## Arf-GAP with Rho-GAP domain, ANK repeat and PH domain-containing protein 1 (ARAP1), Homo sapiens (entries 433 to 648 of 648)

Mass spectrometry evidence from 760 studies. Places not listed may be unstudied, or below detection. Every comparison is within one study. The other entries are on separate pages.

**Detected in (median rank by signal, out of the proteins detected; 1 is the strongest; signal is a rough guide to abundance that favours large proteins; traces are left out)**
* SW480 cells | #4200 of 7400 (6 studies, 3100 to 5200)
* BT-549 cells | #4200 of 7200 (2 studies, 3900 to 4500)
* BE(2)-C cells | #4300 of 7400 (1 study)
* RCC4 cells | #4000 of 6300 (1 study)
* VCaP cells | #4200 of 7100 (1 study)
* myocardium | #3900 of 6000 (1 study)
* NCI-H292 cells | #3900 of 6000 (1 study)
* Calu-3 cells | #4300 of 7400 (2 studies, 3500 to 5200)
* GSC456 glioblastoma stem cells | #4200 of 7000 (1 study)
* cerebral cortex | #3800 of 5600 (3 studies, 3500 to 4300)
* RS4;11 cells | #3900 of 5800 (1 study)
* HCCLM3 cells | #3900 of 5800 (1 study)
* DKFZ-BT66 cells | #3900 of 5700 (1 study)
* white matter | #4300 of 6900 (1 study)
* induced hepatocytes | #3900 of 5900 (1 study)
* LS174T cells | #4000 of 6000 (1 study)
* KM12SM cells | #4200 of 6700 (1 study)
* IMR-90 cells | #4500 of 7500 (1 study)
* thoracic aorta | #4300 of 6800 (1 study)
* differentiated neural progenitor cells | #4000 of 5900 (1 study)
* Hep3B2.1-7 cells | #4200 of 6600 (1 study)
* midbrain organoids | #4200 of 6300 (1 study)
* NCI-H1975 cells | #4700 of 7900 (1 study)
* pericytes | #4300 of 6500 (1 study)
* A549-ACE2 cells (Homo sapiens with Severe acute respiratory syndrome coronavirus 2) | #4300 of 6300 (1 study)
* gastric cancer cell lines | #4700 of 7500 (1 study)
* pancreatic cancer cells | #4500 of 7000 (2 studies, 4000 to 5100)
* transplanted colon organoids | #4400 of 6700 (1 study)
* MD55A3 cells | #4800 of 7700 (1 study)
* PANC-1 cells | #4900 of 8200 (2 studies, 4600 to 5300)
* iPSC-derived astrocytes | #4500 of 6900 (2 studies, 4400 to 4700)
* Flp-In T-REx 293 cells | #5000 of 8300 (1 study)
* A549-ACE2 cells | #4300 of 6300 (1 study)
* A431 cells | #4900 of 7900 (1 study)
* jejunal mucosa | #4400 of 6400 (1 study)
* Merkel cell carcinoma xenograft tumor (Homo sapiens with Mus musculus) | #5700 of 11000 (1 study)
* sperm | #4500 of 6800 (2 studies, 3500 to 5600)
* pericytes (Homo sapiens with Severe acute respiratory syndrome coronavirus 2) | #4500 of 6500 (1 study)
* pericytes (Homo sapiens with Human immunodeficiency virus 1 with Severe acute respiratory syndrome coronavirus 2) | #4500 of 6500 (1 study)
* EBC-1 cells | #4700 of 7100 (1 study)
* induced neurons | #4900 of 7600 (3 studies, 1400 to 6800)
* BT-20 cells | #5500 of 8100 (1 study)

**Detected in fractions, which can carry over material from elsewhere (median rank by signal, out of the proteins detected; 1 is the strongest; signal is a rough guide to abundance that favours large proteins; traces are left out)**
* MCF-12F cells, mitochondria | #170 of 2100 (1 study)
* MDA-MB-231 cells, mitochondria | #270 of 2100 (1 study)
* T47D cells, mitochondria | #320 of 2100 (1 study)
* MDA-MB-231 cells, sheddome supernatant | #400 of 2100 (1 study)
* MOLM-14 cells, extracellular vesicles | #550 of 2800 (1 study)
* blood plasma, extracellular vesicles | #740 of 2700 (2 studies, 660 to 820)
* fibroblasts, cytosol | #1200 of 6100 (1 study)
* fibroblasts, cytosol (Homo sapiens with Murine respirovirus) | #1200 of 5900 (1 study)
* LAPC-4 cells, extracellular vesicles | #1400 of 5600 (1 study)
* Huh7 cells, cytoplasm | #1700 of 5700 (1 study)
* angular gyrus, sarkosyl-insoluble fraction | #2000 of 7500 (1 study)
* engineered vascular tissue, ECM-enriched extract (guanidine) | #2000 of 7800 (1 study)
* engineered vascular tissue, soluble extract | #2300 of 8100 (1 study)

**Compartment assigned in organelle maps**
* cytosol | HEK293 cells, SGBS preadipocytes, THP-1 cells

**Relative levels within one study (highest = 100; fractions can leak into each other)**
* pleura cancer cell lines 100, biliary tract cancer cell lines 99, thyroid cancer cells 75, kidney cancer cell lines 73, down to esophagus cancer cell lines 37
* MDA-MB-231 cells 100, MDA-MB-453 cells 85, MDA-MB-468 cells 75, HCC1599 cells 55, down to HCC2157 cells 45
* Kupffer cells 100, hepatic stellate cells 27, liver sinusoidal endothelial cells 19
* SKM-1 cells 100, MOLM-13 cells 93, Mono-Mac-6 cells 91, MM6 cells 88, down to RS4;11 cells 19
* G-361 cells 100, SH-4 cells 84, SK-MEL-1 cells 62, SK-MEL-3 cells 55, down to RPMI-7951 cells 31
* CCRF-SB cells 100, TALL-104 cells 99, COG-LL-356h cells 89, P12-ICHIKAWA cells 77, down to Kasumi-9 cells 30
* TT cells 100, SU.86.86 cells 75, COR-L24 cells 45, KYSE-270 cells 30
* stromal vascular fraction 100, white adipose tissue 40, adipocytes 22
* U2OS cells 100, RPE1 cells 99, HEK293T cells 53, HCT116 cells 48
* HepG2 cells 100, SNU-387 cells 64, HuH-6 cells 63, SNU-182 cells 53, down to PH5CH hepatocytes 13
* K562 cells 100, LPS141 cells 91, BLM cells 89, SK-MEL-147 cells 79, down to SK-MEL-2 cells 49
* SW1990 cells 100, AsPC-1 cells 77, Panc 10.05 cells 21, HPAC cells 13, down to MIA PaCa-2 cells 2
* HepG2 cells 100, SNU-387 cells 63, Huh-6 cells 63, SNU-182 cells 53, down to PH5CH-LTm cells 8
* KURAMOCHI cells 100, CaOV3 cells 47, IGROV1 cells 46, ES-2 cells 37, down to SK-OV-3 cells 12
* NOMO-1 cells 100, K562 cells 39, MOLM-16 cells 11
* fractions of MDA-MB-231 cells: small extracellular vesicles 100, blebbisomes 93, motile vesicles 76, large extracellular vesicles 40

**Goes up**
* human ASC/TERT1 adipose-derived mesenchymal stem cells carrying an empty vector | osteogenic induction for 14 days vs growth medium (day 0), mock control cells | 1.6x (n=3)
* human ASC/TERT1 adipose-derived mesenchymal stem cells carrying a control shRNA vector | osteogenic induction for 14 days vs growth medium (day 0), control shRNA cells | 1.5x (n=3)
* human Calu-3 cells | SARS-CoV-2 infection (24 h) vs mock | 1.3x (n=3)
* colon mucosa from surgical resections of humans | inflamed Crohn's disease vs non-IBD control | 2.2x (n=8)
* CD34-positive hematopoietic stem cells from mobilized peripheral blood of healthy donors, expanded in vitro | 14 days on 2D polystyrene vs day 0 | 1.5x (n=4)
* CD34-positive hematopoietic stem cells from mobilized peripheral blood of healthy donors, expanded in vitro | 14 days on 3D PDMS scaffolds vs day 0 | 1.6x (n=4)
* human induced pluripotent stem cells undergoing hepatogenic differentiation | day 12 of hepatogenic differentiation vs day 0 undifferentiated | 2.4x (n=4)
* human HL-60 clone 15 cells | sodium butyrate (0.5 mM, 5 days) vs undifferentiated | 1.9x (n=4)
* human HL-60 clone 15 cells | sodium butyrate plus IL-5 (5 days) vs undifferentiated | 1.8x (n=4)
* intestinal biopsies (ileum or colon) from newly diagnosed, treatment-naive patients and healthy controls | Crohn's disease vs healthy control | 2.4x (n=67)
* kidney organoids differentiated from human induced pluripotent stem cells | day 34 vs day 22 of differentiation | 2.4x (n=3)
* liver tissue from patients with hepatocellular carcinoma | hepatocellular carcinoma tumor vs adjacent non-tumor tissue | 1.6x (n=124)
* formalin-fixed paraffin-embedded liver tissue from patients with hepatocellular carcinoma | lymphocyte-rich hepatocellular carcinoma vs adjacent normal tissue | 3.9x (n=13)
* human MCF-7 breast cancer cells FACS-sorted from 3D spheroids | co-culture with neural progenitor cells vs spheroids alone | 1.4x (n=4)
* human MDA-MB-231BR breast cancer cells | Plasmax vs DMEM culture medium | quantified only in Plasmax (n=3)
* human ReNcell neural stem cells differentiated into neurons | day 3 vs day 0 of neuronal induction, 2D culture | 1.5x (n=2)
* human ReNcell neural stem cells differentiated into neurons | day 8 vs day 0 of neuronal induction, 2D culture | 1.6x (n=2)
* human ReNcell neural stem cells differentiated into neurons | day 18 vs day 0 of neuronal induction, 2D culture | 1.5x (n=2)
* human SEM B-cell acute lymphoblastic leukemia cells carrying an auxin-inducible degron on CTCF | CTCF degradation by IAA (48 h) vs untreated | 1.3x (n=3)
* sonicate fluid from arthroplasty components removed at revision surgery from people | periprosthetic joint infection vs non-infectious arthroplasty failure | 4.3x (n=24)
* human SW620 colorectal adenocarcinoma cells vs human SW480 colorectal adenocarcinoma cells | SW620 vs SW480 cells | 1.4x (n=3)
* laser-microdissected grey matter of temporal cortex from human post-mortem brain | semantic dementia vs non-demented controls | 1.8x (n=22)
* human U1 promonocytic cells latently infected with HIV-1 | prostratin vs untreated | 1.4x (n=3)

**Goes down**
* human 22Rv1 prostate cancer cells | PeS-9 (4 µM, 4 h) vs DMSO vehicle | 1.7x (n=3)
* human 22Rv1 prostate cancer cells | PeS-9 (4 µM, 48 h) vs DMSO vehicle | 1.7x (n=3)
* human 22Rv1 prostate cancer cells vs human RWPE-1 benign prostate epithelial cells | 22Rv1 prostate cancer cells vs benign RWPE-1 cells, both in MEM | 2.4x (n=3)
* human A1847 ovarian cancer cells | dBET6-resistant vs parental | 1.7x (n=4)
* human A1847 ovarian cancer cells | thalidomide-degrader-resistant vs parental | 1.7x (n=4)
* primary B cells isolated from human peripheral blood and cultured | EBV infection (2 days) vs uninfected | 1.7x (n=3)
* primary B cells isolated from human peripheral blood and cultured | EBV infection (4 days) vs uninfected | 1.6x (n=3)
* primary B cells isolated from human peripheral blood and cultured | EBV infection (7 days) vs uninfected | 1.7x (n=3)
* primary B cells isolated from human peripheral blood and cultured | EBV infection (14 days) vs uninfected | 1.7x (n=3)
* primary B cells isolated from human peripheral blood and cultured | EBV infection (28 days) vs uninfected | 1.5x (n=3)
* primary chronic lymphocytic leukemia B cells from peripheral blood of patients, cultured ex vivo | 24 h after BCR stimulation vs before stimulation | 1.7x (n=6)
* primary chronic lymphocytic leukemia B cells from peripheral blood of patients, cultured ex vivo | 48 h after BCR stimulation vs before stimulation | 1.8x (n=6)
* 10-week cortical organoids differentiated from human induced pluripotent stem cells vs human induced pluripotent stem cells (UCLiOO017-A-1 line) | cortical organoids (IDMA medium) vs undifferentiated iPSCs | quantified only in iPSC (n=3)
* embryoid bodies differentiated from human hi12 iPSCs vs human hi12 induced pluripotent stem cells | embryoid bodies vs iPSCs | 1.6x (n=3)
* embryoid bodies differentiated from human HS980 embryonic stem cells vs human HS980 embryonic stem cells | embryoid body differentiation vs undifferentiated stem cells | 1.4x (n=3)
* human HCT-116 colon cancer cells | CB039 (24 h) vs DMSO | 1.7x (n=4)
* human HCT116 cells | indisulam (24 h) vs DMSO | 2.2x (n=6)
* human induced pluripotent stem cells undergoing hepatogenic differentiation | day 12 of HC3X differentiation vs day 0 undifferentiated | 1.6x (n=4)
* human HMC3 microglial cells | narciclasine (24 h) vs DMSO | 2x (n=3)
* human hiPSC-derived Ngn2-induced neurons vs human hiPSCs | Ngn2-induced neurons (18 days) vs hiPSCs | 6.7x (n=2)
* H9 human embryonic stem cells differentiating into induced neurons by NGN2 induction | day 2 vs day 0 of neuronal differentiation | 1.9x (n=2)
* H9 human embryonic stem cells differentiating into induced neurons by NGN2 induction | day 4 vs day 0 of neuronal differentiation | 3.8x (n=2)
* H9 human embryonic stem cells differentiating into induced neurons by NGN2 induction | day 6 vs day 0 of neuronal differentiation | 5.9x (n=2)
* H9 human embryonic stem cells differentiating into induced neurons by NGN2 induction | day 8 vs day 0 of neuronal differentiation | 5.6x (n=2); this study has 2 more such comparisons
* human iPSC-derived NGN2-induced glial-free excitatory neurons (igNeurons) differentiated from iPSCs | day 21 vs day 15 of differentiation | 1.8x (n=3)
* human iPSC-derived cells carrying doxycycline-inducible NGN2, cultured feeder-free | day 7 of neuronal induction vs undifferentiated iPSCs | 2.8x (n=3)
* human iPSC-derived cells carrying doxycycline-inducible NGN2, cultured feeder-free | day 14 of neuronal induction vs undifferentiated iPSCs | 3.2x (n=3)
* human induced pluripotent stem cells differentiated into keratinocytes in culture | day 17 of differentiation vs day 0 | 1.5x (n=5)
* human KOLF2.1J iPSCs differentiated into neurons in culture | day 3 of neuronal differentiation vs undifferentiated iPSCs | 3.3x (n=5)
* human KOLF2.1J iPSCs differentiated into neurons in culture | day 7 of neuronal differentiation vs undifferentiated iPSCs | 12x (n=5)
* human KOLF2.1J iPSCs differentiated into neurons in culture | day 10 of neuronal differentiation vs undifferentiated iPSCs | 26x (n=5)
* human KOLF2.1J iPSCs differentiated into neurons in culture | day 14 of neuronal differentiation vs undifferentiated iPSCs | 13x (n=5)
* human KOLF2.1J iPSCs differentiated into neurons in culture | day 21 of neuronal differentiation vs undifferentiated iPSCs | 39x (n=5)
* human Ff-I01 iPSCs differentiated into hepatocyte-like cells in 2D culture | day 7 of differentiation vs day 0 iPSCs | 2.4x (n=3)
* human Ff-I01 iPSCs differentiated into hepatocyte-like cells in 2D culture | day 9 of differentiation vs day 0 iPSCs | 2.1x (n=3)
* human Ff-I01 iPSCs differentiated into hepatocyte-like cells in 2D culture | day 11 of differentiation vs day 0 iPSCs | 2.2x (n=3)
* human Ff-I01 iPSCs differentiated into hepatocyte-like cells in 2D culture | day 13 of differentiation vs day 0 iPSCs | 2.1x (n=3); this study has 2 more such comparisons
* human K029A melanoma cells | chronic BRAF-inhibitor resistant vs parental, both DMSO-treated | 1.5x (n=3)
* lysosomes isolated by Lyso-IP from human K562 CRISPRi cells (total lysosomal extract) | ATP6V1E1 knockdown vs non-targeting control | 1.7x (n=3)
* human LNCaP prostate cancer cells vs human RWPE-1 benign prostate epithelial cells | LNCaP prostate cancer cells vs benign RWPE-1 cells, both in MEM | 1.8x (n=3)
* human LUHMES cells differentiated towards neurons in culture | day 15 of differentiation vs day 0, wild type | 1.5x (n=3)
* human MCF7 breast cancer cells | tamoxifen-resistant (TAMR) vs parental, both serum-starved and unstimulated | 1.5x (n=3)
* human MO3.13 oligodendroglial cell line | PMA vs untreated | 1.7x (n=3)
* extracellular vesicles secreted by human MOLM-14 acute myeloid leukemia cells | 100 nM crenolanib vs DMSO control | 1.8x (n=3)
* extracellular vesicles secreted by human MOLM-14 acute myeloid leukemia cells | 10 nM crenolanib plus 50 nM HPI-1 vs DMSO control | 1.7x (n=3)
* neural progenitor cells differentiated from human induced pluripotent stem cells vs human induced pluripotent stem cells | neural progenitor cells vs pluripotent stem cells | quantified only in iPSC (n=6)
* human PaTu-8902 pancreatic cancer cells | 500 nM brequinar (7 days) vs DMSO | 1.7x (n=3)
* human PaTu-8902 pancreatic cancer cells | 5 uM brequinar (7 days) vs DMSO | 1.9x (n=3)
* human PC-3 prostate cancer cells | long-term zinc treatment vs untreated | 1.9x (n=3)
* sputum of adults and adolescents | primary ciliary dyskinesia vs cystic fibrosis before therapy | 2x (n=29)
* sputum of people with cystic fibrosis | ELX/TEZ/IVA treatment vs baseline before treatment | 1.8x (n=23)
* human SW620 colorectal cancer cells | oxaliplatin vs untreated, both with OGT knockdown | quantified only in siOGT (n=3)
* chromatin fraction of human U2OS cells | H2O2 (60 min) vs untreated | 1.7x (n=4)
* human UM-Chor1 chordoma cells expressing Cas9 | TBXT-inhibiting DARPin D4 vs control DARPin E3_5, both with non-targeting sgRNA | 1.5x (n=3)
* human VL-17A cells (HepG2 derivative overexpressing alcohol dehydrogenase and CYP2E1) | 100 mM ethanol for 48 h vs untreated | 1.5x (n=5)

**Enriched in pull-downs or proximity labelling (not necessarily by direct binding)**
* pull-downs with NeutrAvidin beads from lysates of human bone marrow stromal cells | sHA1 pull-down vs biotin alone | quantified only in sHA1 (n=5)
* anti-FLAG pull-downs from human HCT116 cells | FLAG-KBP1 pull-down vs empty vector | 8.5x (n=7)
* GlcNAz click-chemistry pull-downs from human HEK293T cells | GlcNAz labeling vs no GlcNAz | 4.6x (n=3)
* anti-FLAG pull-downs from human HEK293T cells | NUDT5-3xFlag pull-down vs untagged control pull-down | 2.2x (n=3, technical repeats)
* anti-FLAG pull-downs from human HEK293T cells | NUDT5 Y74F-3xFlag pull-down vs untagged control pull-down | 2.3x (n=3, technical repeats)
* anti-FLAG pull-downs from human HKE3 cells | FLAG-KBP1 pull-down vs empty vector | 22x (n=7)
* RNA-binding protein pull-downs from human Jurkat T cells co-incubated with EVs from RBE cells | EV RNA-tagged pull-down vs control, 3 h co-incubation | 6.2x (n=3)
* RNA-binding protein pull-downs from human Jurkat T cells co-incubated with EVs from RBE cells | EV RNA-tagged pull-down vs control, 5 h co-incubation | 6.3x (n=3)
* streptavidin pull-downs from human RCC4 clear cell renal carcinoma cells expressing TurboID fusions | HILPDA-TurboID pull-down vs NES-TurboID pull-down | quantified only in HILPDA bait (n=2)

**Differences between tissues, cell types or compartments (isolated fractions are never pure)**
* Homo sapiens | primary adipocytes vs stromal vascular fraction | 4.5x lower (n=7)
* extracellular vesicles isolated by density gradient from postmortem brain tissue of individuals with Alzheimer's disease | density fraction 4 (endo-lysosomal-enriched EVs) vs fraction 1 (plasma membrane-enriched EVs) | 3.9x higher (n=8)
* archival FFPE triple-negative breast cancer tissue, laser-microdissected cellular neighborhoods | immune-enriched vs tumor-enriched cellular neighborhood | 3.5x higher (n=4)
* Homo sapiens CD4+ T cells | nucleus vs cytosol, resting cells | 4.5x lower (n=3)
* Homo sapiens CD4+ T cells | membrane/organelle fraction vs cytosol, resting cells | 2.7x lower (n=3)
* Homo sapiens | cultured fibroblasts vs cultured keratinocytes | 4.4x higher (n=5)
* Homo sapiens foreskin fibroblasts | nuclear vs cytoplasmic fraction, mock-infected | 7.5x lower (n=3)
* Homo sapiens HEK293F cells | nuclear fraction vs cytoplasmic fraction | 2.1x lower (n=4)
* human HEK293T cells expressing cleavable epitope-tagged SEC61b | microsomes vs cell lysate | 1.3x lower (n=3)
* Homo sapiens | hepatic stellate cells vs hepatocytes | quantified only in Stellate cells (n=3)
* Homo sapiens | HepG2 cells vs PH5CH hepatocytes | 7.7x higher (n=3)
* Homo sapiens | HLE cells vs PH5CH hepatocytes | 2.2x higher (n=3)
* Homo sapiens | HT-29 cells vs iPSCs | 1.7x lower (n=3)
* extracellular vesicles from conditioned medium of human Jurkat cells | 100,000 g pellet vs 10,000 g pellet | 1.7x higher (n=3)
* Homo sapiens | KURAMOCHI vs OVSAHO cells | 5.5x higher (n=6)
* Homo sapiens | KURAMOCHI vs NIHOVCAR3 cells | 3.4x higher (n=6)
* Homo sapiens | KURAMOCHI vs CAOV3 cells | 2.1x higher (n=6)
* Homo sapiens | low-density vs normal-density neutrophils, both from G-CSF-treated donors | 1.8x lower (n=6)
* Homo sapiens | whole adipose tissue vs stromal vascular fraction | 2.4x lower (n=7)

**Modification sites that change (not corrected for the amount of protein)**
* S1324 phosphorylation (Q96P48): human SU-DHL-4 cells | additional 10% serum (10 min) vs untreated | 2x higher (n=4)
* S1419 phosphorylation (Q96P48): human DLD-1 cells | 10% serum (10 min) vs untreated | 5.5x higher (n=4)
* S1419 phosphorylation (Q96P48): human HaCaT cells | 10% serum (10 min) vs untreated | 3.2x higher (n=4)
* S1419 phosphorylation (Q96P48): human HepG2 cells | 10% serum (10 min) vs untreated | 2.8x higher (n=4)
* S1419 phosphorylation (Q96P48): human MIA PaCa-2 cells | 10% serum (10 min) vs untreated | 5.8x higher (n=4)
* S1419 phosphorylation (Q96P48): human ML-1 cells | 10% serum (10 min) vs untreated | 22x higher (n=4)
* S1419 phosphorylation (Q96P48): human retinal pigment epithelial cells | USP7 inhibitor (2 h) vs untreated | 1.4x higher (n=3)
* S1419 phosphorylation (Q96P48): human retinal pigment epithelial cells | USP7 inhibitor (4 h) vs untreated | 2.1x higher (n=2)
* S1419 phosphorylation (Q96P48): human retinal pigment epithelial cells | okadaic acid vs untreated | 5.8x higher (n=3)
* S1419 phosphorylation (Q96P48): human skin-derived mast cells cultured from skin | SCF (8 min) vs untreated | quantified only in SCF 8 min (n=3)
* S1421 phosphorylation (Q96P48): human BL-2 Burkitt lymphoma cells | 30 min anti-IgM stimulation vs unstimulated, both with DMSO solvent | 2.1x higher (n=2)
* S1428 phosphorylation (Q96P48): human BL-2 Burkitt lymphoma cells | 30 min anti-IgM stimulation vs unstimulated, both with DMSO solvent | 2x higher (n=2)
* S1435 phosphorylation (Q96P48): human BL-2 Burkitt lymphoma cells | 30 min anti-IgM stimulation vs unstimulated, both with DMSO solvent | 2.6x higher (n=2)
* S1435 phosphorylation (Q96P48): human HepG2 cells | 10% serum (10 min) vs untreated | 3x higher (n=4)
* S170 phosphorylation (Q96P48): human BL-2 Burkitt lymphoma cells | 30 min anti-IgM stimulation vs unstimulated, both with DMSO solvent | 1.5x higher (n=2)
* S207 phosphorylation (Q96P48): human DLD-1 cells | 10% serum (10 min) vs untreated | 2.6x lower (n=4)
* S229 phosphorylation (Q96P48): washed blood platelets from healthy adult volunteers | CRP-XL (10 µg/ml, 5 min) vs resting | 1.4x lower (n=5)
* S229 phosphorylation (Q96P48): human primary CD8+ T cells | prostaglandin E2 vs untreated | 3.1x lower (n=5)
* S229 phosphorylation (Q96P48): human OVCAR5 ovarian cancer cells | cisplatin for 24 h vs untreated, V5 control cells | 2.1x lower (n=4)
* S229 phosphorylation (Q96P48): human retinal pigment epithelial cells | USP7 inhibitor (4 h) vs untreated | 1.3x higher (n=2)
* S229 phosphorylation (Q96P48): differentiated human SGBS adipocytes at day 12 | 2 µM rosiglitazone vs solvent control | 3.6x higher (n=4)
* S229 phosphorylation (Q96P48): differentiated human SGBS adipocytes at day 12 vs human SGBS preadipocytes | differentiated adipocytes (solvent) vs preadipocytes | 1.9x higher (n=4)
* S229 phosphorylation (Q96P48): human SW837 colorectal cancer cells | MRTX1257 (72 h) vs DMSO | 2.1x lower (n=4)
* S428 phosphorylation (Q96P48): human DLD-1 cells | 10% serum (10 min) vs untreated | 1.7x higher (n=4)
* S497 phosphorylation (Q96P48): human ML-1 cells | 10% serum (10 min) vs untreated | 3.2x lower (n=4)
* S630 phosphorylation (Q96P48): human DLD-1 cells | 10% serum (10 min) vs untreated | 5.2x lower (n=4)
* S70 phosphorylation (Q96P48): human BL-2 Burkitt lymphoma cells | 30 min anti-IgM stimulation vs unstimulated, both with DMSO solvent | 2.3x lower (n=2)
* S70 phosphorylation (Q96P48): human MIA PaCa-2 cells | 10% serum (10 min) vs untreated | 47x higher (n=4)
* S70 phosphorylation (Q96P48): human pluripotent stem cells differentiating into cerebral organoids | 4 days vs 0 min of differentiation | 1.5x lower (n=4)
* S70 phosphorylation (Q96P48): human pluripotent stem cells differentiating into cerebral organoids | 8 days vs 0 min of differentiation | 1.3x lower (n=4)
* S70 phosphorylation (Q96P48): human SW-480 colorectal adenocarcinoma cells | LB-100 (4 µM, 12 h) vs untreated | 3.3x higher (n=4)
* S729 phosphorylation (Q96P48): human BL-2 Burkitt lymphoma cells | 30 min anti-IgM stimulation vs unstimulated, both with DMSO solvent | 4.1x higher (n=2)
* S729 phosphorylation (Q96P48): human HaCaT cells | 10% serum (10 min) vs untreated | 2.1x higher (n=4)
* S738 phosphorylation (Q96P48): human cardiac myocytes (HCM) in culture | 10% serum (10 min) vs untreated | 1.7x lower (n=4)
* S738 phosphorylation (Q96P48): human HepG2 cells | 10% serum (10 min) vs untreated | 2.3x higher (n=4)
* S738 phosphorylation (Q96P48): human ML-1 cells | 10% serum (10 min) vs untreated | 2x higher (n=4)
* Y231 phosphorylation (Q96P48): human SW837 colorectal cancer cells | MRTX1257 (72 h) vs DMSO | 2.1x lower (n=4)
* Y737 phosphorylation (Q96P48): human skin-derived mast cells cultured from skin | SCF (8 min) vs untreated | quantified only in SCF 8 min (n=3)